**Nucleoporin 155 (NUP155), Gallus gallus [F1NPS0]**

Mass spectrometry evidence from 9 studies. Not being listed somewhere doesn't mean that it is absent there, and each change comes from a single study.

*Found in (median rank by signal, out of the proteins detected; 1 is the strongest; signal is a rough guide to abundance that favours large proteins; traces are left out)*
• bursa of Fabricius (Gallus gallus with Reticuloendotheliosis virus); #380 of 5600 (1 study)
• DT40 cells; #690 of 5100 (2 studies, 650 to 730)
• chondrogenic micromass culture; #1000 of 5900 (1 study)
• midbrain; #1200 of 5800 (1 study)
• embryonic fibroblasts; #1100 of 2300 (1 study)
• brain; #2800 of 6300 (1 study)
• liver; #2800 of 5300 (1 study)

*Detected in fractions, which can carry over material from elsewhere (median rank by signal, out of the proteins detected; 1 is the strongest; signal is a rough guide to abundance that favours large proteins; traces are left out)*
• DT40 cells, chromatin; #480 of 4200 (1 study)

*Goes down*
• chondrogenic micromass cultures from chicken embryonic limb bud chondroprogenitor cells; day 15 vs day 1 of chondrogenic culture: 1.7× (n=3)
• chondrogenic micromass cultures from chicken embryonic limb bud chondroprogenitor cells; day 6 vs day 1 of chondrogenic culture: 1.5× (n=3)

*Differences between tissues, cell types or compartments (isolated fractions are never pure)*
• Gallus gallus embryo cells; migrasomes (collagen) vs cell body: 1.9× lower (n=3)
• Gallus gallus embryo cells; migrasomes (trypsin) vs cell body: 1.8× lower (n=2)